Protein composition of mouse small intestinal epithelial cells (rows 1–304 of 4865)

Epithelial cells were isolated from the mouse small intestine and their proteins measured. The mice differed in expression of c-Maf, a transcription factor the study examined for its role in enterocyte differentiation and nutrient uptake, and all animals are pooled here. Enterocytes are the absorptive cells of the intestinal lining, and they sit alongside secretory cells such as Paneth cells.

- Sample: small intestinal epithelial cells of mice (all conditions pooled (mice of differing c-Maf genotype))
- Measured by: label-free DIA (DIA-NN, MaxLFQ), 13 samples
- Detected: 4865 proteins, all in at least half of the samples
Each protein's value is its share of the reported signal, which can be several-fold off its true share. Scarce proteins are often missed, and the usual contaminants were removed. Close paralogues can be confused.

- H2ax/Hist1h2af/H2ac15 Histone H2AX [P27661]; 2.2%
- Fabp6 Gastrotropin [P51162]; 2%
- Atp5f1a ATP synthase F(1) complex subunit alpha, mitochondrial [Q03265]; 1.6%
- Eef1a1 Elongation factor 1-alpha 1 [P10126]; 1.5%
- Actb/Actg1 Actin, cytoplasmic 1 [P60710]; 1.4%
- Defa20 Alpha-defensin 20 [Q45VN2]; 1.4%
- H2bc14/H2bc3/H2bc18 Histone H2B type 1-M [P10854]; 1.3%
- Krt8 Keratin, type II cytoskeletal 8 [P11679]; 1.2%
- Slc25a4/Slc25a5 ADP/ATP translocase 1 [P48962]; 1.1%
- Agr2 Anterior gradient protein 2 homolog [O88312]; 1.1%
- Atp5f1b ATP synthase F(1) complex catalytic subunit beta, mitochondrial [P56480]; 1.1%
- H1-4 Histone H1.4 [P43274]; 1.1%
- Atp1b1 Sodium/potassium-transporting ATPase subunit beta-1 [P14094]; 1.1%
- Atp1a1 Sodium/potassium-transporting ATPase subunit alpha-1 [Q8VDN2]; 1%
- Mdh2 Malate dehydrogenase, mitochondrial [P08249]; 0.84%
- P4hb Protein disulfide-isomerase [P09103]; 0.81%
- Defa22 Alpha-defensin 22 [Q8C1N8]; 0.79%
- Oat Ornithine aminotransferase, mitochondrial [P29758]; 0.75%
- Pdia3 Protein disulfide-isomerase A3 [P27773]; 0.72%
- Lgals4 Galectin-4 [Q8K419]; 0.7%
- Calr Calreticulin [P14211]; 0.65%
- Slc25a5 ADP/ATP translocase 2 [P51881]; 0.64%
- Gapdh Glyceraldehyde-3-phosphate dehydrogenase [P16858]; 0.62%
- Lyz1 Lysozyme C-1 [P17897]; 0.57%
- Krt19 Keratin, type I cytoskeletal 19 [P19001]; 0.56%
- Actbl2 Beta-actin-like protein 2 [Q8BFZ3]; 0.55%
- Hspa5 Endoplasmic reticulum chaperone BiP [P20029]; 0.52%
- Hsp90b1 Endoplasmin [P08113]; 0.49%
- Hspa8 Heat shock cognate 71 kDa protein [P63017]; 0.48%
- Aldh1b1 Aldehyde dehydrogenase X, mitochondrial [Q9CZS1]; 0.44%
- Anpep Aminopeptidase N [P97449]; 0.44%
- Mgam Maltase-glucoamylase [A0A571BF69]; 0.44%
- Lrrc59 Leucine-rich repeat-containing protein 59 [Q922Q8]; 0.4%
- Pfn1 Profilin-1 [P62962]; 0.36%
- Slc25a3 Solute carrier family 25 member 3 [Q8VEM8]; 0.35%
- Mttp Microsomal triglyceride transfer protein large subunit [O08601]; 0.35%
- Hsp90ab1 Heat shock protein HSP 90-beta [P11499]; 0.34%
- H1-5 Histone H1.5 [P43276]; 0.34%
- Vil1 Villin-1 [Q62468]; 0.33%
- Prdx1 Peroxiredoxin-1 [P35700]; 0.32%
- Cox4i1 Cytochrome c oxidase subunit 4 isoform 1, mitochondrial [P19783]; 0.31%
- Cs Citrate synthase, mitochondrial [Q9CZU6]; 0.3%
- Atp5mf ATP synthase F(0) complex subunit f, mitochondrial [P56135]; 0.3%
- Hspd1 60 kDa heat shock protein, mitochondrial [P63038]; 0.29%
- Mtco2 Cytochrome c oxidase subunit 2 [P00405]; 0.29%
- Ldha L-lactate dehydrogenase A chain [P06151]; 0.29%
- Maoa Amine oxidase [flavin-containing] A [Q64133]; 0.28%
- Sis Sucrase isomaltase (alpha-glucosidase) [F8VQM5]; 0.28%
- Lgals2 Galectin-2 [Q9CQW5]; 0.27%
- Rps25 Small ribosomal subunit protein eS25 [P62852]; 0.26%
- Mtarc2 Mitochondrial amidoxime reducing component 2 [Q922Q1]; 0.26%
- Scp2 Sterol carrier protein 2 [P32020]; 0.25%
- Ywhaz 14-3-3 protein zeta/delta [P63101]; 0.24%
- Uqcrc1 Cytochrome b-c1 complex subunit 1, mitochondrial [Q9CZ13]; 0.24%
- Rpl22 Large ribosomal subunit protein eL22 [P67984]; 0.23%
- Cps1 Carbamoyl-phosphate synthase [ammonia], mitochondrial [Q8C196]; 0.23%
- Naaladl1 Aminopeptidase NAALADL1 [Q7M758]; 0.23%
- Atp1a3/Atp1a2/Atp1a1 Sodium/potassium-transporting ATPase subunit alpha-3 [Q6PIC6]; 0.23%
- Ran GTP-binding nuclear protein Ran [P62827]; 0.23%
- Gsto1 Glutathione S-transferase omega-1 [O09131]; 0.23%
- Hnrnpa2b1 Heterogeneous nuclear ribonucleoproteins A2/B1 [O88569]; 0.23%
- Rpl18 Large ribosomal subunit protein eL18 [P35980]; 0.22%
- Aco2 Aconitate hydratase, mitochondrial [Q99KI0]; 0.22%
- Ces2e Pyrethroid hydrolase Ces2e [Q8BK48]; 0.22%
- Rps3 Small ribosomal subunit protein uS3 [P62908]; 0.21%
- Rpl27a Large ribosomal subunit protein uL15 [P14115]; 0.21%
- Serpinb1a Leukocyte elastase inhibitor A [Q9D154]; 0.21%
- Atp5me ATP synthase F(0) complex subunit e, mitochondrial [Q06185]; 0.2%
- Nup210 Nuclear pore membrane glycoprotein 210 [Q9QY81]; 0.2%
- Cdh17 Cadherin-17 [Q9R100]; 0.19%
- Rpl7a Large ribosomal subunit protein eL8 [P12970]; 0.19%
- Rpn1 Dolichyl-diphosphooligosaccharide--protein glycosyltransferase subunit 1 [Q91YQ5]; 0.19%
- Uqcrc2 Cytochrome b-c1 complex subunit 2, mitochondrial [Q9DB77]; 0.18%
- Uqcrfs1 Cytochrome b-c1 complex subunit Rieske, mitochondrial [Q9CR68]; 0.18%
- Sdhb Succinate dehydrogenase [ubiquinone] iron-sulfur subunit, mitochondrial [Q9CQA3]; 0.18%
- Anxa4 Annexin A4 [P97429]; 0.18%
- Atp5po ATP synthase peripheral stalk subunit OSCP, mitochondrial [Q9DB20]; 0.18%
- Rpl14 Large ribosomal subunit protein eL14 [Q9CR57]; 0.18%
- Hspa9 Stress-70 protein, mitochondrial [P38647]; 0.18%
- H4c1 Histone H4 [P62806]; 0.18%
- Uqcrq Cytochrome b-c1 complex subunit 8 [Q9CQ69]; 0.17%
- Rps18 Small ribosomal subunit protein uS13 [P62270]; 0.17%
- Gna13 Guanine nucleotide-binding protein subunit alpha-13 [P27601]; 0.16%
- Mdh1 Malate dehydrogenase, cytoplasmic [P14152]; 0.16%
- Cox6c Cytochrome c oxidase subunit 6C [Q9CPQ1]; 0.16%
- Etfb Electron transfer flavoprotein subunit beta [Q9DCW4]; 0.16%
- Tkt Transketolase [P40142]; 0.16%
- Rpl11 Large ribosomal subunit protein uL5 [Q9CXW4]; 0.16%
- Acsl5 Long-chain-fatty-acid--CoA ligase 5 [Q8JZR0]; 0.16%
- Tuba3a/Tuba4a Tubulin alpha-3 chain [P05214]; 0.16%
- Ddost Dolichyl-diphosphooligosaccharide--protein glycosyltransferase 48 kDa subunit [O54734]; 0.16%
- Canx Calnexin [P35564]; 0.16%
- Sec61b Protein transport protein Sec61 subunit beta [Q9CQS8]; 0.16%
- Hnrnpa3 Heterogeneous nuclear ribonucleoprotein A3 [Q8BG05]; 0.16%
- Tubb5 Tubulin beta-5 chain [P99024]; 0.16%
- Lmnb1 Lamin-B1 [P14733]; 0.16%
- Rpl12 Large ribosomal subunit protein uL11 [P35979]; 0.16%
- Tufm Elongation factor Tu, mitochondrial [Q8BFR5]; 0.15%
- Atp5f1c ATP synthase F(1) complex subunit gamma, mitochondrial [Q91VR2]; 0.15%
- Ndufs7 NADH dehydrogenase [ubiquinone] iron-sulfur protein 7, mitochondrial [Q9DC70]; 0.15%
- Taldo1 Transaldolase [Q93092]; 0.15%
- H1-2 Histone H1.2 [P15864]; 0.15%
- Pdia6 Protein disulfide-isomerase A6 [Q922R8]; 0.15%
- Epcam Epithelial cell adhesion molecule [Q99JW5]; 0.15%
- Tuba1a/Tuba1c Tubulin alpha-1A chain [P68369]; 0.15%
- H3-5/H3c1/H3c2/… Histone H3.3C [P02301]; 0.15%
- Otc Ornithine transcarbamylase, mitochondrial [P11725]; 0.15%
- Hadh Hydroxyacyl-coenzyme A dehydrogenase, mitochondrial [Q61425]; 0.15%
- Ndufb11 NADH dehydrogenase [ubiquinone] 1 beta subcomplex subunit 11, mitochondrial [O09111]; 0.15%
- Vdac2 Non-selective voltage-gated ion channel VDAC2 [Q60930]; 0.15%
- Eno1 Alpha-enolase [P17182]; 0.15%
- Sdha Succinate dehydrogenase [ubiquinone] flavoprotein subunit, mitochondrial [Q8K2B3]; 0.15%
- Rpl8 Large ribosomal subunit protein uL2 [P62918]; 0.14%
- Rps5 Small ribosomal subunit protein uS7 [P97461]; 0.14%
- Hspa2/Hspa8 Heat shock-related 70 kDa protein 2 [P17156]; 0.14%
- Acta2 Actin, aortic smooth muscle [P62737]; 0.14%
- Ssr1 Translocon-associated protein subunit alpha [Q9CY50]; 0.14%
- Ckmt1 Creatine kinase U-type, mitochondrial [P30275]; 0.13%
- Hadha Trifunctional enzyme subunit alpha, mitochondrial [Q8BMS1]; 0.13%
- Tubb4b/Tubb5 Tubulin beta-4B chain [P68372]; 0.13%
- Vdac1 Non-selective voltage-gated ion channel VDAC1 [Q60932]; 0.13%
- Pkm Pyruvate kinase PKM [P52480]; 0.13%
- Gdpd1 Lysophospholipase D GDPD1 [Q9CRY7]; 0.13%
- Dld Dihydrolipoyl dehydrogenase, mitochondrial [O08749]; 0.13%
- Hdlbp Vigilin [Q8VDJ3]; 0.13%
- Anxa2 Annexin A2 [P07356]; 0.13%
- Eef2 Elongation factor 2 [P58252]; 0.13%
- Rpl13 Large ribosomal subunit protein eL13 [P47963]; 0.13%
- Hnrnpu Heterogeneous nuclear ribonucleoprotein U [Q8VEK3]; 0.12%
- Glud1 Glutamate dehydrogenase 1, mitochondrial [P26443]; 0.12%
- Atp5mg ATP synthase F(0) complex subunit g, mitochondrial [Q9CPQ8]; 0.12%
- Pls1 Plastin-1 [Q3V0K9]; 0.12%
- Rpl6 Large ribosomal subunit protein eL6 [P47911]; 0.12%
- Hyou1 Hypoxia up-regulated protein 1 [Q9JKR6]; 0.12%
- Rap1a/Rap1b Ras-related protein Rap-1A [P62835]; 0.12%
- Rps8 Small ribosomal subunit protein eS8 [P62242]; 0.12%
- Ndufs2 NADH dehydrogenase [ubiquinone] iron-sulfur protein 2, mitochondrial [Q91WD5]; 0.12%
- Ppib Peptidyl-prolyl cis-trans isomerase B [P24369]; 0.12%
- Itln1 Intelectin-1a [O88310]; 0.12%
- Prdx4 Peroxiredoxin-4 [O08807]; 0.12%
- Enpep Glutamyl aminopeptidase [P16406]; 0.11%
- Atp5pb ATP synthase peripheral stalk subunit b, mitochondrial [Q9CQQ7]; 0.11%
- Tmpo Lamina-associated polypeptide 2, isoforms alpha/zeta [Q61033]; 0.11%
- Rack1 Small ribosomal subunit protein RACK1 [P68040]; 0.11%
- Phb2 Prohibitin-2 [O35129]; 0.11%
- Ybx1 Y-box-binding protein 1 [P62960]; 0.11%
- Hadhb Trifunctional enzyme subunit beta, mitochondrial [Q99JY0]; 0.11%
- Defa23 Alpha-defensin 23 [Q5G866]; 0.11%
- Rpl10a Large ribosomal subunit protein uL1 [P53026]; 0.1%
- Rps13 Small ribosomal subunit protein uS15 [P62301]; 0.1%
- Ogdh 2-oxoglutarate dehydrogenase complex component E1 [Q60597]; 0.1%
- Npm1 Nucleophosmin [Q61937]; 0.1%
- Myl12b/Myl9 Myosin regulatory light chain 12B [Q3THE2]; 0.1%
- Cyc1 Cytochrome c1, heme protein, mitochondrial [Q9D0M3]; 0.098%
- Defa5 Alpha-defensin 5 [P28312]; 0.098%
- Ppia Peptidyl-prolyl cis-trans isomerase A [P17742]; 0.098%
- Ncl Nucleolin [P09405]; 0.098%
- Ganab Neutral alpha-glucosidase AB [Q8BHN3]; 0.098%
- Atp5if1 ATPase inhibitor, mitochondrial [O35143]; 0.097%
- Aldob Fructose-bisphosphate aldolase B [Q91Y97]; 0.096%
- Aldoa Fructose-bisphosphate aldolase A [P05064]; 0.096%
- Hnrnpc Heterogeneous nuclear ribonucleoproteins C1/C2 [Q9Z204]; 0.095%
- Atp4a/Atp1a3/Atp1a2/… Potassium-transporting ATPase alpha chain 1 [Q64436]; 0.095%
- Cndp2 Cytosolic non-specific dipeptidase [Q9D1A2]; 0.095%
- Rrbp1 Ribosome-binding protein 1 [Q99PL5]; 0.094%
- Fabp2 Fatty acid-binding protein, intestinal [P55050]; 0.094%
- Krt20 Keratin, type I cytoskeletal 20 [Q9D312]; 0.094%
- Rps4x Small ribosomal subunit protein eS4 [P62702]; 0.091%
- Me2 NAD-dependent malic enzyme, mitochondrial [Q99KE1]; 0.09%
- Phb1 Prohibitin 1 [P67778]; 0.09%
- Atp5f1e ATP synthase F(1) complex subunit epsilon, mitochondrial [P56382]; 0.09%
- Ak2 Adenylate kinase 2, mitochondrial [Q9WTP6]; 0.089%
- Tspan8 Tetraspanin-8 [Q8R3G9]; 0.089%
- Arhgdia Rho GDP-dissociation inhibitor 1 [Q99PT1]; 0.089%
- Atp2a2 Sarcoplasmic/endoplasmic reticulum calcium ATPase 2 [O55143]; 0.088%
- Cyp3a13 Cytochrome P450 3A13 [Q64464]; 0.088%
- Rpl23a Large ribosomal subunit protein uL23 [P62751]; 0.088%
- Rps3a Small ribosomal subunit protein eS1 [P97351]; 0.087%
- Gna11 Guanine nucleotide-binding protein subunit alpha-11 [P21278]; 0.087%
- Rpl19 Large ribosomal subunit protein eL19 [P84099]; 0.087%
- Ndufb5 NADH dehydrogenase [ubiquinone] 1 beta subcomplex subunit 5, mitochondrial [Q9CQH3]; 0.086%
- Dlst Dihydrolipoyllysine-residue succinyltransferase component of 2-oxoglutarate dehydrogenase complex, mitochondrial [Q9D2G2]; 0.086%
- Rps2 Small ribosomal subunit protein uS5 [P25444]; 0.085%
- Ndufs1 NADH-ubiquinone oxidoreductase 75 kDa subunit, mitochondrial [Q91VD9]; 0.085%
- Hmgb1 High mobility group protein B1 [P63158]; 0.084%
- Decr1 2,4-dienoyl-CoA reductase [(3E)-enoyl-CoA-producing], mitochondrial [Q9CQ62]; 0.084%
- Cltc Clathrin heavy chain 1 [Q68FD5]; 0.083%
- Idh3g Isocitrate dehydrogenase [NAD] subunit gamma 1, mitochondrial [P70404]; 0.083%
- Prdx6 Peroxiredoxin-6 [O08709]; 0.083%
- Etfa Electron transfer flavoprotein subunit alpha, mitochondrial [Q99LC5]; 0.083%
- Ywhae 14-3-3 protein epsilon [P62259]; 0.082%
- Anxa13 Annexin A13 [Q99JG3]; 0.082%
- Pdia4 Protein disulfide-isomerase A4 [P08003]; 0.082%
- Rps9 Small ribosomal subunit protein uS4 [Q6ZWN5]; 0.082%
- Pigr Polymeric immunoglobulin receptor [O70570]; 0.082%
- B4galnt2 Beta-1,4 N-acetylgalactosaminyltransferase 2 [Q09199]; 0.082%
- Rpl35 Large ribosomal subunit protein uL29 [Q6ZWV7]; 0.082%
- Muc13 Mucin-13 [P19467]; 0.081%
- Rpl15 Large ribosomal subunit protein eL15 [Q9CZM2]; 0.081%
- Bdh1 D-beta-hydroxybutyrate dehydrogenase, mitochondrial [Q80XN0]; 0.081%
- Mep1b Meprin A subunit beta [Q61847]; 0.08%
- Rpn2 Dolichyl-diphosphooligosaccharide--protein glycosyltransferase subunit 2 [Q9DBG6]; 0.079%
- Gnb1/Gnb2 Guanine nucleotide-binding protein G(I)/G(S)/G(T) subunit beta-1 [P62874]; 0.079%
- Rpl13a Large ribosomal subunit protein uL13 [P19253]; 0.079%
- Rps7 Small ribosomal subunit protein eS7 [P62082]; 0.079%
- Rpl17 Large ribosomal subunit protein uL22 [Q9CPR4]; 0.079%
- Acat1 Acetyl-CoA acetyltransferase, mitochondrial [Q8QZT1]; 0.078%
- Oxct1 Succinyl-CoA:3-ketoacid coenzyme A transferase 1, mitochondrial [Q9D0K2]; 0.078%
- Rab11b/Rab11a Ras-related protein Rab-11B [P46638]; 0.078%
- Cat Catalase [P24270]; 0.077%
- Ndufs3 NADH dehydrogenase [ubiquinone] iron-sulfur protein 3, mitochondrial [Q9DCT2]; 0.076%
- Ctnna1 Catenin alpha-1 [P26231]; 0.076%
- Chdh Choline dehydrogenase, mitochondrial [Q8BJ64]; 0.075%
- Rps15a Small ribosomal subunit protein uS8 [P62245]; 0.075%
- St3gal4 CMP-N-acetylneuraminate-beta-galactosamide-alpha-2,3-sialyltransferase 4 [Q91Y74]; 0.075%
- Maob Amine oxidase [flavin-containing] B [Q8BW75]; 0.074%
- Wdr1 WD repeat-containing protein 1 [O88342]; 0.074%
- Aifm1 Apoptosis-inducing factor 1, mitochondrial [Q9Z0X1]; 0.074%
- Erp44 Endoplasmic reticulum resident protein 44 [Q9D1Q6]; 0.074%
- Igkv4-57 Immunoglobulin kappa variable 4-57 [A0A0A6YYE7]; 0.074%
- Hnrnpk Heterogeneous nuclear ribonucleoprotein K [P61979]; 0.074%
- Gpa33 Cell surface A33 antigen [Q9JKA5]; 0.073%
- Sqor Sulfide:quinone oxidoreductase, mitochondrial [Q9R112]; 0.073%
- Fbl rRNA 2'-O-methyltransferase fibrillarin [P35550]; 0.073%
- Idh2 Isocitrate dehydrogenase [NADP], mitochondrial [P54071]; 0.073%
- Uqcr10 Cytochrome b-c1 complex subunit 9 [Q8R1I1]; 0.072%
- Rps14 Small ribosomal subunit protein uS11 [P62264]; 0.072%
- Hnrnpf Heterogeneous nuclear ribonucleoprotein F [Q9Z2X1]; 0.071%
- Naca Nascent polypeptide-associated complex subunit alpha, muscle-specific form [P70670]; 0.071%
- Rps27a/Uba52 Ubiquitin-ribosomal protein eS31 fusion protein [P62983]; 0.071%
- Pgd 6-phosphogluconate dehydrogenase, decarboxylating [Q9DCD0]; 0.071%
- Rpl31 Large ribosomal subunit protein eL31 [P62900]; 0.071%
- Rpl7 Large ribosomal subunit protein uL30 [P14148]; 0.07%
- Rpl10 Large ribosomal subunit protein uL16 [Q6ZWV3]; 0.07%
- Ugt2b34 UDP-glucuronosyltransferase [Q8K154]; 0.07%
- Pgk2/Pgk1 Phosphoglycerate kinase 2 [P09041]; 0.07%
- Atp5pd ATP synthase peripheral stalk subunit d, mitochondrial [Q9DCX2]; 0.07%
- Cfl1 Cofilin-1 [P18760]; 0.07%
- Rpl5 Large ribosomal subunit protein uL18 [P47962]; 0.069%
- Kidins220 Kinase D-interacting substrate 220 [E9Q9B7]; 0.069%, detected in 10 of 13
- Aldh18a1 Delta-1-pyrroline-5-carboxylate synthase [Q9Z110]; 0.069%
- Myo1a Unconventional myosin-Ia [O88329]; 0.069%
- Hsp90aa1 Heat shock protein HSP 90-alpha [P07901]; 0.068%
- Rpl23 Large ribosomal subunit protein uL14 [P62830]; 0.068%
- Hspe1 10 kDa heat shock protein, mitochondrial [Q64433]; 0.068%
- Mcu Calcium uniporter protein, mitochondrial [Q3UMR5]; 0.067%
- Rps23 Small ribosomal subunit protein uS12 [P62267]; 0.067%
- Tpi1 Triosephosphate isomerase [P17751]; 0.067%
- Hsd17b4 Peroxisomal multifunctional enzyme type 2 [P51660]; 0.067%
- Aldh2 Aldehyde dehydrogenase, mitochondrial [P47738]; 0.066%
- Rps26 Small ribosomal subunit protein eS26 [P62855]; 0.066%
- Acaa2 3-ketoacyl-CoA thiolase, mitochondrial [Q8BWT1]; 0.066%
- Fus RNA-binding protein FUS [P56959]; 0.065%
- Rps15 Small ribosomal subunit protein uS19 [P62843]; 0.065%
- Rpl27 Large ribosomal subunit protein eL27 [P61358]; 0.065%
- Fabp1 Fatty acid-binding protein, liver [P12710]; 0.065%
- H2-Ab1 H-2 class II histocompatibility antigen, A-D beta chain [P01921]; 0.065%
- Prkcsh Glucosidase 2 subunit beta [O08795]; 0.065%
- Lmna Prelamin-A/C [P48678]; 0.065%
- Hkdc1 Hexokinase HKDC1 [Q91W97]; 0.065%
- Btnl1 Butyrophilin-like protein 1 [Q7TST0]; 0.065%
- Gcdh Glutaryl-CoA dehydrogenase, mitochondrial [Q60759]; 0.064%
- Set Protein SET [Q9EQU5]; 0.064%
- Tkfc Triokinase/FMN cyclase [Q8VC30]; 0.064%
- Vcp Transitional endoplasmic reticulum ATPase [Q01853]; 0.064%
- Hnrnpab Heterogeneous nuclear ribonucleoprotein A/B [Q99020]; 0.064%
- Bsg Basigin [P18572]; 0.064%
- Eef1g Elongation factor 1-gamma [Q9D8N0]; 0.063%
- Fkbp2 Peptidyl-prolyl cis-trans isomerase FKBP2 [P45878]; 0.063%
- Rplp0 Large ribosomal subunit protein uL10 [P14869]; 0.063%
- Ndufv1 NADH dehydrogenase [ubiquinone] flavoprotein 1, mitochondrial [Q91YT0]; 0.063%
- Slc12a2 Solute carrier family 12 member 2 [P55012]; 0.063%
- Tm9sf2 Transmembrane 9 superfamily member 2 [P58021]; 0.063%
- Plb1 Phospholipase B1, membrane-associated [Q3TTY0]; 0.063%
- Vat1 Synaptic vesicle membrane protein VAT-1 homolog [Q62465]; 0.062%
- Gpd2 Glycerol-3-phosphate dehydrogenase, mitochondrial [Q64521]; 0.062%
- Erlin2 Erlin-2 [Q8BFZ9]; 0.062%
- Defa29 Alpha-defensin 29 [P17533]; 0.062%
- Slc3a2 Amino acid transporter heavy chain SLC3A2 [P10852]; 0.062%
- Ctnnd1 Catenin delta-1 [P30999]; 0.061%
- Lap3 Cytosol aminopeptidase [Q9CPY7]; 0.061%
- Ang4 Angiogenin-4 [Q3TMQ6]; 0.061%
- Dstn Destrin [Q9R0P5]; 0.06%
- Eif3c Eukaryotic translation initiation factor 3 subunit C [Q8R1B4]; 0.06%
- Srsf1 Serine/arginine-rich splicing factor 1 [Q6PDM2]; 0.06%
- Srsf3 Serine/arginine-rich splicing factor 3 [P84104]; 0.06%
- Eif4a2/Eif4a1 Eukaryotic initiation factor 4A-II [P10630]; 0.059%
- Hmgb2 High mobility group protein B2 [P30681]; 0.059%
- Iqgap2 Ras GTPase-activating-like protein IQGAP2 [Q3UQ44]; 0.059%
- Txn Thioredoxin [P10639]; 0.059%
- Calm1/Calm2/Calm3 Calmodulin-1 [P0DP26]; 0.059%
- Cycs Cytochrome c, somatic [P62897]; 0.059%
- Arg2 Arginase-2, mitochondrial [O08691]; 0.058%
- Apoa1 Apolipoprotein A-I [Q00623]; 0.058%
- Eef1d Elongation factor 1-delta [P57776]; 0.058%
- Ces2a Pyrethroid hydrolase Ces2a [Q8QZR3]; 0.058%
- Ehhadh Peroxisomal bifunctional enzyme [Q9DBM2]; 0.057%
- Gsr Glutathione reductase, mitochondrial [P47791]; 0.057%
- Suclg1 Succinate--CoA ligase [ADP/GDP-forming] subunit alpha, mitochondrial [Q9WUM5]; 0.057%
- Fh Fumarate hydratase, mitochondrial [P97807]; 0.057%
- Gmps GMP synthase [glutamine-hydrolyzing] [Q3THK7]; 0.057%
- Rpsa Small ribosomal subunit protein uS2 [P14206]; 0.057%
- Jup Junction plakoglobin [Q02257]; 0.056%
- Mptx2 Pentaxin [D3YYJ7]; 0.056%

Enterocyte brush-border hydrolases rank high (aminopeptidase N, maltase-glucoamylase, sucrase-isomaltase), together with villin and the lipoprotein-assembly protein Mttp. The ileal bile-acid-binding protein Fabp6 is among the most abundant proteins. Alpha-defensins and lysozyme show that Paneth cells of the crypts are included.